== Skeletal muscle of newborn dystrophin-deficient pigs versus wild type (1 to 213 of 427) ==

Skeletal muscle from male piglets under one week old carrying a frameshifting deletion of dystrophin exon 52 was compared with that of wild-type piglets of the same age. Even at this age, the dystrophic muscle showed necrotic fibres, centrally nucleated regenerating fibres and infiltration by macrophages and plasma cells.

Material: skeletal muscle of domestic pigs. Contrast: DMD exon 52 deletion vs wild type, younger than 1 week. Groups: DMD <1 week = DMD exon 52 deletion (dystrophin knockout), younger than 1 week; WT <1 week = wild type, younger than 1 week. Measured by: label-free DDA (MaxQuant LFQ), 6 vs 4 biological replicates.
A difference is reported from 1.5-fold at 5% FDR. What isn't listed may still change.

Of 1402 proteins tested, 186 were higher and 241 lower in “DMD <1 week” than in “WT <1 week”.

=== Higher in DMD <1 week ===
Id	Protein	Fold change	Replicates agreeing	q
VTN	Vitronectin	21x	6/6	0.008
XP_020940149.1	thrombospondin-4	19x	5/6	0.05
CLU	Clusterin	17x	6/6	0.0005
XP_020934292.1	staphylococcal nuclease domain-containing protein 1	13x	6/6	0.03
XP_005668474.1	plastin-2	11x	6/6	0.003
NP_001230226.1	collagen alpha-1(III) chain precursor	10x	5/5	0.003
P51525	Prophenin-2	8.8x	6/6	0.01
CTSB	Cathepsin B	8.1x	6/6	0.0005
XP_020930866.1	tensin-1	6.9x	6/6	0.001
XP_020951690.1	tubulin beta-6 chain	6.7x	6/6	0.002
XP_020954569.1	ras GTPase-activating-like protein IQGAP1	6.7x	5/5	0.003
XP_005663322.1	nestin	5.9x	6/6	0.0005
NP_001032810.1	cathepsin D precursor	5.5x	6/6	0.0005
NP_001137400.1	xin actin-binding repeat-containing protein 1	5.4x	6/6	0.01
XP_003132625.1	fetuin-B	4.5x	6/6	0.02
GLUL	Glutamine synthetase	4.3x	6/6	0.006
XP_020957516.1	protein transport protein Sec31A isoform X26	4.2x	6/6	0.008
XP_020918452.1	neural cell adhesion molecule 1 isoform X1	4.2x	5/5	0.001
NP_001093400.1	fatty acid synthase	4x	5/5	0.04
XP_003133690.2	fibronectin	4x	5/6	0.04
NP_001116576.1	cathepsin Z precursor	4x	4/4	0.004
XP_003127676.1	EF-hand domain-containing protein D2	3.7x	6/6	0.006
NP_001106151.1	transketolase	3.6x	6/6	0.01
XP_005653913.2	septin-9	3.6x	6/6	0.01
XP_005657006.1	synaptic vesicle membrane protein VAT-1 homolog	3.5x	6/6	0.005
XP_005660429.1	alpha-1-acid glycoprotein isoform X2	3.5x	6/6	0.009
XP_001928742.1	coatomer subunit alpha isoform X2	3.5x	5/5	0.003
XP_013836784.2	myosin-3	3.3x	6/6	0.01
ANXA1	Annexin A1	3.3x	6/6	0.004
COPB1	Coatomer subunit beta	3.3x	6/6	0.04
XP_020927548.1	saposin-B-Val isoform X5	3.1x	6/6	0.005
XP_005663495.1	protein S100-A10 isoform X1	3.1x	6/6	0.02
XP_005669508.1	tetranectin	3.1x	5/6	0.03
NP_001014971.1	collagen alpha-1(V) chain precursor	3x	5/5	0.01
XP_020954784.1	pyruvate kinase PKM isoform X8	2.9x	6/6	0.003
NP_001230363.1	tubulin beta-2B chain	2.9x	6/6	0.002
XP_013847913.2	ezrin	2.7x	6/6	0.02
XP_013846116.1	nucleophosmin	2.7x	6/6	0.004
ANXA2	Annexin A2	2.7x	6/6	0.02
XP_020921924.1	pigment epithelium-derived factor isoform X1	2.6x	6/6	0.02
XP_020940443.1	transforming growth factor-beta-induced protein ig-h3	2.6x	5/6	0.04
NP_001127826.1	actin-related protein 2	2.6x	6/6	0.01
VIM	Vimentin	2.6x	6/6	0.006
XP_005652426.1	alpha-2-HS-glycoprotein	2.6x	6/6	0.02
NP_001127815.1	actin-related protein 3	2.6x	6/6	0.006
XP_003354522.1	procollagen C-endopeptidase enhancer 1	2.6x	5/6	0.05
NP_001231864.1	transaldolase	2.6x	6/6	0.009
XP_020946648.1	microfibrillar-associated protein 5 isoform X3	2.5x	6/6	0.02
XP_003121503.3	asparagine--tRNA ligase, cytoplasmic isoform X2	2.5x	6/6	0.02
XP_020951657.1	adenylyl cyclase-associated protein 1 isoform X1	2.5x	6/6	0.02
XP_020957538.1	heterogeneous nuclear ribonucleoprotein D-like isoform X2	2.5x	6/6	0.003
NP_001157478.1	protein AMBP precursor	2.5x	5/5	0.005
NP_001172064.1	actin-related protein 2/3 complex subunit 3	2.4x	6/6	0.01
XP_003123584.1	coatomer subunit epsilon	2.4x	5/5	0.005
XP_005657854.1	RNA-binding protein 3 isoform X2	2.4x	6/6	0.02
XP_020921804.1	AP-2 complex subunit beta isoform X2	2.4x	6/6	0.006
XP_003483583.1	phosphoglycerate mutase 1	2.4x	6/6	0.002
NP_001090965.1	cystatin-B	2.4x	6/6	0.003
XP_005657776.1	zyxin	2.4x	6/6	0.004
NP_001041537.1	ADP-ribosylation factor 4	2.3x	6/6	0.01
XP_020923522.1	myosin-10	2.3x	6/6	0.006
XP_003357976.1	actin, cytoplasmic 2	2.3x	6/6	0.01
XP_020921358.1	talin-1 isoform X5	2.3x	6/6	0.01
XP_020949539.1	peptidyl-prolyl cis-trans isomerase B	2.2x	6/6	0.006
CFL1	Cofilin-1	2.2x	6/6	0.01
XP_020925190.1	coatomer subunit beta	2.2x	6/6	0.01
XP_005666247.1	protein transport protein Sec23A	2.2x	5/5	0.01
XP_005654813.1	glucosidase 2 subunit beta isoform X1	2.2x	6/6	0.01
TXN	Thioredoxin	2.2x	6/6	0.002
NP_001093666.1	eukaryotic initiation factor 4A-I	2.2x	6/6	0.005
CKB	Creatine kinase B-type	2.1x	6/6	0.01
NP_001231072.1	sorcin isoform 2	2.1x	6/6	0.02
PTBP1	Polypyrimidine tract-binding protein 1	2.1x	6/6	0.01
NP_001182048.1	protein disulfide-isomerase A6 precursor	2.1x	6/6	0.01
NP_001231205.1	thioredoxin-like protein 1	2.1x	6/6	0.004
XP_020944105.1	prelamin-A/C isoform X1	2.1x	6/6	0.002
XP_020951248.1	chloride intracellular channel protein 4	2.1x	6/6	0.003
XP_020954121.1	chloride intracellular channel protein 1	2.1x	6/6	0.005
RNH1	Ribonuclease inhibitor	2x	6/6	0.007
XP_020938314.1	src substrate cortactin isoform X2	2x	6/6	0.005
XP_020940899.1	rho GTPase-activating protein 1 isoform X2	2x	6/6	0.02
XP_020926708.1	splicing factor U2AF 35 kDa subunit isoform X2	2x	6/6	0.009
NP_001231345.1	profilin-1	2x	6/6	0.005
XP_020932993.1	microtubule-associated protein RP/EB family member 1 isoform X1	2x	6/6	0.006
XP_020921708.1	clathrin heavy chain 1 isoform X3	2x	6/6	0.02
XP_020944416.1	14-3-3 protein zeta/delta isoform X1	1.9x	6/6	0.004
DDX39B	Spliceosome RNA helicase DDX39B	1.9x	6/6	0.005
XP_013849669.2	neuroblast differentiation-associated protein AHNAK	1.9x	6/6	0.003
XP_020919438.1	ATP-dependent RNA helicase A isoform X1	1.9x	6/6	0.01
XP_005664048.1	nucleosome assembly protein 1-like 1 isoform X1	1.9x	5/6	0.03

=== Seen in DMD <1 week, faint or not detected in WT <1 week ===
Gene or accession	Protein name	Replicates detected
XP_020938789.1	tenascin isoform X5	6/6
NP_001231465.1	thrombospondin-1 precursor	6/6
XP_020942956.1	macrophage-capping protein	6/6
SPP1	Osteopontin	5/6
NP_001090973.1	heat shock protein 105 kDa	6/6
NP_001244282.2	troponin T, cardiac muscle isoform 6	6/6
XP_005660031.1	galectin-3 isoform X1	6/6
NP_001116561.1	complement C4-A precursor	5/6
NPC2	NPC intracellular cholesterol transporter 2	5/6
XP_003133256.3	serine protease HTRA1	5/6
APOE	Apolipoprotein E	5/6
NP_001231712.1	pentraxin-related protein PTX3 precursor	5/6
ANKRD1	Ankyrin repeat domain-containing protein 1	6/6
XP_020941233.1	actin-related protein 2/3 complex subunit 1B isoform X1	6/6
XP_020932933.1	eukaryotic translation initiation factor 6 isoform X1	6/6
NP_001171377.1	protein S100-A9	6/6
ANXA4	Annexin A4	5/6
UCHL1	Ubiquitin carboxyl-terminal hydrolase isozyme L1	6/6
XP_020952325.1	microtubule-associated protein 1A isoform X2	5/6
XP_003361781.2	coactosin-like protein	6/6
NP_001231584.1	mesencephalic astrocyte-derived neurotrophic factor precursor	5/6
ANPEP	Aminopeptidase N	5/6
XP_003126003.3	fibulin-1 isoform X1	5/6
GPX1	Glutathione peroxidase 1	6/6
NP_001098772.1	ATP-citrate synthase isoform 2	5/6
NP_001231880.1	leucine-rich repeat-containing protein 59	5/6
XP_003482167.1	leukocyte elastase inhibitor	5/6
XP_020939024.1	cartilage intermediate layer protein 1 isoform X1	5/6
XP_020937504.1	complement factor H isoform X4	5/6

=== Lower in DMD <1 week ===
Id	Name	Fold change	Replicates agreeing	q
XP_003127419.3	myosin-binding protein C, fast-type	20x	4/4	0.003
XP_005655471.1	AMP deaminase 1 isoform X3	8.7x	6/6	0.0005
XP_013848978.1	perilipin-2 isoform X3	7.9x	4/4	0.01
TFRC	Transferrin receptor protein 1	7.8x	6/6	0.002
XP_003360205.2	protein phosphatase 1 regulatory subunit 3A	7.1x	4/4	0.0005
XP_020936354.1	phosphorylase b kinase regulatory subunit alpha, skeletal muscle isoform isoform X5	6x	3/3	0.005
CKM	Creatine kinase M-type	5.1x	6/6	0.003
AK1	Adenylate kinase isoenzyme 1	4.8x	6/6	0.01
NP_001233172.1	carnitine O-palmitoyltransferase 2, mitochondrial precursor	4.6x	6/6	0.005
NP_001161104.2	fructose-1,6-bisphosphatase isozyme 2	4.4x	4/4	0.003
XP_003122636.2	glycogen phosphorylase, muscle form	4.3x	6/6	0.003
LDHA	L-lactate dehydrogenase A chain	4.1x	6/6	0.0005
XP_020940050.1	PDZ and LIM domain protein 7 isoform X11	4.1x	6/6	0.01
ENO3	Beta-enolase	3.9x	6/6	0.003
NP_001001862.1	troponin C, skeletal muscle	3.8x	5/6	0.02
TNNC1	Troponin C, slow skeletal and cardiac muscles	3.8x	6/6	0.02
ATP2A3	Sarcoplasmic/endoplasmic reticulum calcium ATPase 3	3.8x	5/5	0.009
XP_020949232.1	phosphoglucomutase-1 isoform X2	3.8x	6/6	0.003
XP_020931181.1	calcium-binding mitochondrial carrier protein Aralar1 isoform X4	3.7x	6/6	0.006
XP_020939716.1	perilipin-4 isoform X3	3.6x	5/5	0.003
XP_013853733.2	phosphorylase b kinase regulatory subunit beta isoform X3	3.6x	4/4	0.01
GAPDH	Glyceraldehyde-3-phosphate dehydrogenase	3.5x	6/6	0.0005
ADSS1	Adenylosuccinate synthetase isozyme 1	3.5x	5/5	0.003
XP_020937947.1	creatine kinase S-type, mitochondrial isoform X1	3.5x	6/6	0.003
XP_020946854.1	carnitine O-palmitoyltransferase 1, muscle isoform isoform X1	3.5x	6/6	0.001
MYOZ1	Myozenin-1	3.5x	6/6	0.005
XP_003355292.1	ATP synthase F(0) complex subunit B1, mitochondrial	3.5x	6/6	0.003
XP_003359993.1	alpha-1-syntrophin	3.4x	4/4	0.001
XP_020923425.1	mitochondrial 2-oxoglutarate/malate carrier protein isoform X1	3.4x	6/6	0.008
XP_020925016.1	cullin-associated NEDD8-dissociated protein 2 isoform X1	3.4x	5/5	0.001
MB	Myoglobin	3.3x	6/6	0.02
XP_001926332.2	short/branched chain specific acyl-CoA dehydrogenase, mitochondrial	3.2x	6/6	0.003
NP_001183950.1	hydroxysteroid dehydrogenase-like protein 2	3.1x	6/6	0.007
FABP3	Fatty acid-binding protein, heart	3.1x	6/6	0.007
XP_020946577.1	glycerol-3-phosphate dehydrogenase	3.1x	6/6	0.003
XP_020943663.1	fructose-bisphosphate aldolase A isoform X4	3.1x	6/6	0.005
GOT1	Aspartate aminotransferase, cytoplasmic	3.1x	6/6	0.01
XP_020941340.1	sarcoplasmic/endoplasmic reticulum calcium ATPase 1 isoform X1	3.1x	6/6	0.003
NP_001161110.1	3-ketoacyl-CoA thiolase, mitochondrial	3.1x	6/6	0.01
MT-CO2	Cytochrome c oxidase subunit 2	3x	6/6	0.005
XP_020933437.1	elongation factor 1-alpha 2	3x	6/6	0.003
XP_005655336.1	very long-chain specific acyl-CoA dehydrogenase, mitochondrial isoform X3	3x	6/6	0.006
XP_020934104.1	phosphoglycerate mutase 2 isoform X1	2.9x	6/6	0.006
XP_003133393.1	ADP/ATP translocase 1	2.9x	6/6	0.008
NP_001157984.1	phosphate carrier protein, mitochondrial	2.9x	6/6	0.007
NP_001027530.1	troponin I, fast skeletal muscle	2.9x	5/6	0.04
XP_003355850.1	ubiquinone biosynthesis protein COQ9, mitochondrial	2.9x	6/6	0.004
XP_020920078.1	atypical kinase COQ8A, mitochondrial	2.9x	6/6	0.01
ATP5MF	ATP synthase F(0) complex subunit f, mitochondrial	2.9x	5/5	0.009
XP_020949269.1	delta(3,5)-Delta(2,4)-dienoyl-CoA isomerase, mitochondrial isoform X2	2.9x	6/6	0.004
XP_020949365.1	cytochrome c oxidase subunit 4 isoform 1, mitochondrial	2.8x	6/6	0.006
XP_020932186.1	delta-sarcoglycan isoform X1	2.8x	2/2	0.01
MDH1	Malate dehydrogenase, cytoplasmic	2.7x	6/6	0.007
TNNT3	Troponin T, fast skeletal muscle	2.7x	6/6	0.01
XP_013840673.2	myosin light chain kinase 2, skeletal/cardiac muscle	2.7x	5/6	0.05
HADHA	Trifunctional enzyme subunit alpha, mitochondrial	2.7x	6/6	0.003
XP_020932660.1	NAD(P) transhydrogenase, mitochondrial isoform X1	2.7x	6/6	0.009
NP_001272902.1	enoyl-CoA delta isomerase 1, mitochondrial	2.7x	6/6	0.006
XP_020921244.1	succinate--CoA ligase	2.6x	6/6	0.007
NP_001006592.1	myosin regulatory light chain 2, skeletal muscle isoform	2.6x	5/6	0.03
NP_001230502.1	protein FAM162A	2.6x	4/4	0.01
PFKM	ATP-dependent 6-phosphofructokinase, muscle type	2.6x	6/6	0.004
XP_005661707.1	cytochrome b-c1 complex subunit 8	2.6x	5/5	0.009
XP_020954782.1	pyruvate kinase PKM isoform X7	2.6x	6/6	0.002
XP_003125345.1	prolactin regulatory element-binding protein	2.6x	2/2	0.01
XP_020920663.1	ATP synthase subunit gamma, mitochondrial isoform X3	2.5x	6/6	0.003
TPI1	Triosephosphate isomerase	2.5x	6/6	0.01
SUCLG1	Succinate--CoA ligase [ADP/GDP-forming] subunit alpha, mitochondrial	2.5x	6/6	0.004
XP_020935134.1	apoptosis-inducing factor 1, mitochondrial isoform X1	2.4x	6/6	0.003
NP_001335901.1	trifunctional enzyme subunit beta, mitochondrial	2.4x	6/6	0.004
XP_005656819.2	acyl carrier protein, mitochondrial isoform X1	2.4x	6/6	0.006
XP_020931561.1	myomesin-2	2.4x	6/6	0.01
GPI	Glucose-6-phosphate isomerase	2.4x	6/6	0.004
XP_020954894.1	myosin-6 isoform X2	2.4x	6/6	0.02
ACADM	Medium-chain specific acyl-CoA dehydrogenase, mitochondrial	2.4x	6/6	0.01
XP_003135546.1	isocitrate dehydrogenase	2.4x	6/6	0.01
XP_003123039.1	ATP synthase subunit delta, mitochondrial	2.4x	5/5	0.003
MT-ATP8	ATP synthase F(0) complex subunit 8	2.4x	6/6	0.04
PGK1	Phosphoglycerate kinase 1	2.4x	6/6	0.01
NP_001231672.1	NADH dehydrogenase	2.3x	6/6	0.007
MYH1	Myosin-1	2.3x	6/6	0.02
XP_020932442.1	perilipin-5 isoform X1	2.3x	4/4	0.01
XP_003135104.1	NADH dehydrogenase	2.3x	4/4	0.009
XP_001929518.1	peptidyl-prolyl cis-trans isomerase F, mitochondrial isoform X1	2.3x	4/4	0.01
XP_001929155.3	GMP reductase 1 isoform X2	2.3x	6/6	0.01
ITGB1BP2	Integrin beta-1-binding protein 2	2.3x	4/4	0.006
XP_003134070.2	28S ribosomal protein S36, mitochondrial	2.3x	6/6	0.009
XP_013848230.2	acylphosphatase-2 isoform X1	2.3x	6/6	0.03
NP_001124205.1	adenylosuccinate lyase	2.3x	6/6	0.009
XP_020955153.1	acyl-coenzyme A thioesterase 1-like	2.2x	6/6	0.006

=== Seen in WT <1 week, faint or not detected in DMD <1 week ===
Id	Protein name	Replicates detected
XP_020935204.1	dystrophin isoform X3	4/4
XP_020940040.1	PDZ and LIM domain protein 7 isoform X6	4/4
XP_020944640.1	beta-1-syntrophin	4/4
NP_001137594.1	alpha-sarcoglycan precursor	4/4

Dystrophin, beta-1-syntrophin and alpha-sarcoglycan, all parts of the dystrophin-associated complex, were detected only in wild-type muscle. Increased proteins include extracellular matrix and wound-response proteins (collagen III, fibronectin, tenascin, thrombospondins, osteopontin), lysosomal cathepsins, the regeneration markers embryonic myosin-3 and nestin, and immune-cell proteins such as prophenin-2, plastin-2 and galectin-3. Creatine kinase, glycolysis and fatty-acid oxidation enzymes fall, and plasma proteins such as vitronectin and fetuin-B probably reflect leaky, inflamed tissue rather than muscle fibres themselves.